# Rattus norvegicus Wasl Actin nucleation-promoting factor WASL

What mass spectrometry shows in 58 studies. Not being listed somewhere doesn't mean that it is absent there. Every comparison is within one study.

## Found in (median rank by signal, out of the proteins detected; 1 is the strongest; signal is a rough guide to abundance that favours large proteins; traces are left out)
- medial prefrontal cortex  no. 1000 of 4500 (1 study)
- Sertoli cells  no. 1100 of 4400 (1 study)
- trigeminal ganglion  no. 1300 of 4800 (1 study)
- hippocampus  no. 1400 of 4600 (8 studies, middle half 1200 to 1600)
- INS-1E cells  no. 1800 of 6300 (2 studies, 1700 to 2000)
- lateral septum  no. 1500 of 3800 (1 study)
- spermatocytes  no. 1600 of 4300 (1 study)
- spermatids  no. 1600 of 4200 (1 study)
- PC12 cells  no. 1300 of 2900 (2 studies, 1100 to 1500)
- frontal cortex  no. 1900 of 5800 (2 studies, 1500 to 2300)
- prostate  no. 1600 of 3900 (1 study)
- oligodendrocyte precursor cells  no. 1500 of 3400 (1 study)
- spinal cord  no. 1800 of 4900 (3 studies, 1300 to 2000)
- cardiomyocytes  no. 2000 of 5500 (1 study)
- kidney  no. 1900 of 5100 (5 studies, 1300 to 2700)
- atrial cardiomyocytes  no. 1900 of 4400 (1 study)
- lung  no. 2100 of 5100 (3 studies, 1200 to 2200)
- heart  no. 1900 of 4200 (5 studies, 930 to 2300)
- glomerulus  no. 2400 of 6200 (1 study)
- INS-1 832/13 cells  no. 1800 of 3200 (1 study)
- cerebellum molecular layer  no. 2200 of 5100 (1 study)
- medial amygdala  no. 2100 of 4500 (1 study)
- spleen  no. 1600 of 2600 (1 study)
- testis  no. 1800 of 2900 (3 studies, 1500 to 2600)
- INS-1 cells  no. 2300 of 5000 (1 study)
- bone marrow mesenchymal stromal cells  no. 2900 of 7300 (1 study)
- cerebellar white matter  no. 2400 of 4900 (1 study)
- heart left ventricle  no. 2200 of 3900 (1 study)
- kidney tubules  no. 2800 of 5900 (1 study)
- cultured neuronal cells  no. 2900 of 6300 (1 study)
- submandibular gland  no. 2500 of 4700 (1 study)
- neocortex  no. 2100 of 3300 (1 study)
- liver  no. 2200 of 3500 (6 studies, 1400 to 2500)
- brain  no. 2200 of 3400 (6 studies, 1300 to 2800)
- left atrium  no. 3100 of 5600 (1 study)
- primitive heart tube  no. 3500 of 7100 (1 study)
- NR8383 cells  no. 3300 of 6000 (1 study)
- heart primordium  no. 3600 of 7200 (1 study)
- nucleus accumbens  no. 3300 of 5900 (2 studies, 1600 to 5000)
- cerebral cortex  no. 2700 of 3900 (1 study)
- neurointermediate lobe of pituitary  no. 3800 of 7400 (2 studies, 3700 to 3800)
- cortical neurons  no. 3000 of 4700 (1 study)
- R28 cells  no. 2900 of 4200 (1 study)
- right ventricle  no. 3300 of 5300 (1 study)
- right atrium  no. 3500 of 5700 (1 study)
- left ventricle  no. 3500 of 5400 (1 study)

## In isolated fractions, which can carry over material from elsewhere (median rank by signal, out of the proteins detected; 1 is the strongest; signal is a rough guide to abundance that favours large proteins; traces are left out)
- INS-1E cells, cytoplasm  no. 900 of 6800 (1 study)
- frontal cortex, synaptosomes  no. 1600 of 6700 (1 study)

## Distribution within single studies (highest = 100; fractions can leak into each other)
- fractions of INS-1E cells: cytoplasm 100, whole 30, nucleus 3, membranes 2

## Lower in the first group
- NHE6 knockout vs wild type, in hippocampus of 8.5-month-old male rats: 1.3x (n=7)

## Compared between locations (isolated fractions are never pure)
- cytoplasm vs total lysate, in Rattus norvegicus INS-1E cells: 2.5x higher (n=3)
- membrane fraction vs total lysate, in Rattus norvegicus INS-1E cells: 17x lower (n=3)
- nucleus vs total lysate, in Rattus norvegicus INS-1E cells: 9.8x lower (n=3)